Homo sapiens HEL-S-68p (Phosphoglycerate kinase)

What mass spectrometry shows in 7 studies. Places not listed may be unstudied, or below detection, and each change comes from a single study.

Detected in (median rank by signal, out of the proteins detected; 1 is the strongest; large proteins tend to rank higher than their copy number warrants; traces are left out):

• coronary artery smooth muscle cells  #37 of 3600 (2 studies, 28 to 46)
• hTERT-BJ-5ta fibroblasts  #37 of 2300 (1 study)
• liver microtissues  #44 of 1300 (1 study)
• mitral valve  #100 of 780 (1 study)

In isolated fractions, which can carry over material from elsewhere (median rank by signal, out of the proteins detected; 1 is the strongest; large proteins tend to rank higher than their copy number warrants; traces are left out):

• RPE-1 cells, culture medium  #41 of 410 (1 study)

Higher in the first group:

• interferon gamma (M1 polarisation) vs M-CSF-only control, in surface proteins of human monocyte-derived macrophages differentiated in culture from CD14+ blood monocytes: 2.4× (n=2)